## SBSPON – Somatomedin-B and thrombospondin type-1 domain-containing protein, Bos taurus [Q32L50]

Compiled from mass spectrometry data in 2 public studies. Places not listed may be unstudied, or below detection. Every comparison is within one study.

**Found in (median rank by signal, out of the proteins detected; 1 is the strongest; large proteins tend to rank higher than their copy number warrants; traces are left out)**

anterior pituitary: no. 1200 of 3800 (1 study)

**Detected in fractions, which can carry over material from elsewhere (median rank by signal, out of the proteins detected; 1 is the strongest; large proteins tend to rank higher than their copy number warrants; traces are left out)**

oviduct, decellularized extracellular matrix: no. 66 of 2500 (1 study)
ovarian medulla, decellularized extracellular matrix: no. 93 of 2200 (1 study)
ovarian cortex, decellularized extracellular matrix: no. 100 of 1900 (1 study)
endometrium, decellularized extracellular matrix: no. 180 of 1900 (1 study)

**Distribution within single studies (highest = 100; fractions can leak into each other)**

oviduct decellularized extracellular matrix 100, ovarian medulla decellularized extracellular matrix 71, ovarian cortex decellularized extracellular matrix 47, endometrium decellularized extracellular matrix 26

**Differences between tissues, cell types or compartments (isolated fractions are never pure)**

endometrium vs oviduct [Bos taurus decellularized extracellular matrix]: 3.9x lower (n=10)